Title: CD74-ROS1_C6 Tyrosine-protein kinase receptor, Homo sapiens [M1VPF6]

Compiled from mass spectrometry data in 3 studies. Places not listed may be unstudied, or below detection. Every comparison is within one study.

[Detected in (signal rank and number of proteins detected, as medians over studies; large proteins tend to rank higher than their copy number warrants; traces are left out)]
• SEM cells  no. 260 of 8100 (1 study)

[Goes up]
• interferon gamma (M1 polarisation) vs M-CSF-only control [surface proteins of human monocyte-derived macrophages differentiated in culture from CD14+ blood monocytes]: 2.5× (n=2)
• interleukin-4 (M2a polarisation) vs M-CSF-only control [surface proteins of human monocyte-derived macrophages differentiated in culture from CD14+ blood monocytes]: 2.7× (n=2)

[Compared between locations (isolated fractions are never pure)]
• blood vessels vs alveoli [laser-microdissected formalin-fixed paraffin-embedded lung sections from people with idiopathic pulmonary fibrosis]: 4.5× lower (n=3)